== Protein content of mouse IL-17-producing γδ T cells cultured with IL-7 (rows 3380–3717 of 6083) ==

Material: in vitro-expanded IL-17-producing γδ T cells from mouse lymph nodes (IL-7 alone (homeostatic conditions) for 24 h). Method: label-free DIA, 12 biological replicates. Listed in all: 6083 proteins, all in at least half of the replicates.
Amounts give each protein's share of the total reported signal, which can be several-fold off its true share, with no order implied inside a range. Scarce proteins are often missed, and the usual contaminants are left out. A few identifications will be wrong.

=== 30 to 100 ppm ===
Abhd5; Acap2; Acp5; Acvrl1; Adam17; Agfg1; Ahsa2; Akna; Ankle2; Ano6; Atp2c1.
B4galnt1; Bicd2; Blm; Brd8; Ca5b; Ccdc124; Clgn; Cnot11; Cnot7; Cog5; Cops7b.
Cradd; Cryl1; Ctdp1; Cwc22; Dhdh; Dhrs7b; Dpy19l1; Eif2b1; Eml3; Ergic3; Espn.
Exoc2; Exoc3; Exosc5; Fbxo7; Fgl2; Fyn; Galnt7; Get4; Gipc1; Hist2h2aa1; Hmmr.
Hsd17b7; Icam2; Irak4; Isg20; Kat7; Kdm2a; Kdm5c; Kgd4; Kif20a; Klhl25; Lrrc20.
Luc7l; Lum; Lyar; Map4k2; Med23; Med27; Mnat1; Morf4l1; Mpi; Mrpl11; Mrpl39.
Mrpl4; Mrpl49; Mrps21; Mrps28; Mrps7; Mrrf; Ncf4; Nelfb; Nemp1; Nhsl2; Nob1.
Nudcd3; Nudt14; Nudt16; Nup188; Nup43; Parl; Pde6d; Pea15; Pfkm; Pgm2l1; Pias4.
Pigt; Pip4k2a; Pip4k2c; Pole; Ppif; Psmg3; Pus1; Rabgap1; Rap2b; Rbl1; Rbm45.
Rgcc; Riok3; Rmdn1; Rnaseh2a; Rnaseh2b; Rnf213; Rnf31; Rps6kb1; Sdr39u1; Selenom; Sephs2.
Serpinf1; Sh2d2a; Slc25a51; Slc7a1; Smox; Snx18; Sphk2; Strip1; Stub1; Supv3l1; Sys1.
Tbc1d10b; Ten1; Tmem126a; Tmem192; Tor1a; Trappc6b; Trim16; Trip10; Trip4; Trmt6; Tubgcp4.
Txnrd2; Ube2c; Ube2g1; Ubl7; Upf2; Usp16; Vps26c; Vps33a; Vps39; Vrk3; Washc3.
Ythdc1; Zdhhc13; Zfyve26; Zmynd11; Znf652; Zng1.

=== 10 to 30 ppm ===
Abhd15; Acox1; Acp3; Acsf3; Acyp1; Adck1; Adgrg5; Akap8; Alad; Alkbh6; Ap5z1; Apobr; Atg2b; Atg5; Bag2; Basp1; Bloc1s1; Brk1; Brms1.
Ccdc43; Ccdc6; Ccdc9; Ccna2; Ccs; Cdc123; Cdk12; Cdk5; Cdk5rap3; Cenpv; Cfb; Chaf1b; Chtf18; Ciapin1; Cisd3; Cnot9; Coil; Commd9; Creg1.
Crtc2; Cwf19l1; Cyp4v2; Dcaf1; Ddrgk1; Desi1; Dnajb4; Dnajb6; Dnajc21; Dnph1; Dok1; Ecsit; Edc3; Eif2ak2; Eipr1; Emc4; Eogt; Exoc6; Exosc2.
Fam118a; Fbxl8; Fbxo38; Fdft1; Fndc3a; Gatd1; Gcc2; Gcfc2; Gigyf2; Gins3; Gorasp1; Gpr107; Gtf2e2; Gtse1; Haus5; Hdhd2; Hmg20a; Hspa13; Hspa1l.
Igf1r; Ikbke; Il17f; Ints11; Ints3; Ints6; Isy1; Kif21b; Kifbp; Ldb1; Leng8; Lsg1; Macrod1; Maip1; Map1lc3b; Me1; Med1; Med24; Men1.
Mettl16; Mff; Mfn2; Mrpl13; Mrpl18; Mrpl40; Mrpl44; Mrpl45; Mrps16; Naa25; Naxd; Nedd1; Neil1; Nek9; Nop9; Nosip; Nsun4; Nufip2; Osbpl5.
Otud4; Pam16; Pccb; Pcif1; Pdxdc1; Pdxp; Phax; Pih1d1; Pik3r4; Pnpla2; Polr1f; Polr2l; Prf1; Prkaca; Psen1; Ptdss1; Pts; Pus10; Rab24.
Rabggta; Rabl3; Rabl6; Rad51ap1; Recql; Retreg2; Rgs10; Rin3; Rnaseh2c; Rpain; Rpap3; Samd1; Satb1; Selplg; Slc30a5; Slc31a1; Slc35c1; Slc35e1; Slc37a2.
Slc38a10; Spg21; Spin1; Stag1; Stard4; Stk3; Sumf2; Syf2; Sypl1; Tapbpl; Tbc1d17; Tcf7; Tdg; Tep1; Terf2; Tesc; Thoc7; Timm21; Tollip.
Trim33; Ttc1; Tyw1; Ubap1; Ube2f; Ube2j1; Ubl4a; Usf1; Usp10; Usp48; Vps41; Wdr45; Wrnip1; Ylpm1; Zfp36l1; Znf592; Znf638; Zswim8.